rad50, DNA repair protein RAD50 in Danio rerio [A0A8N7UW22]

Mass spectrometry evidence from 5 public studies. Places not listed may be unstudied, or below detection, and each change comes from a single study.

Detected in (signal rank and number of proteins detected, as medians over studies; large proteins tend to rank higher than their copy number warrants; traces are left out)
sperm; #750 of 4700 (1 study)
embryo; #1100 of 7700 (1 study)
liver; #2000 of 5200 (1 study)
atrium; #3400 of 5300 (1 study)
larval trunk; #4700 of 6800 (1 study)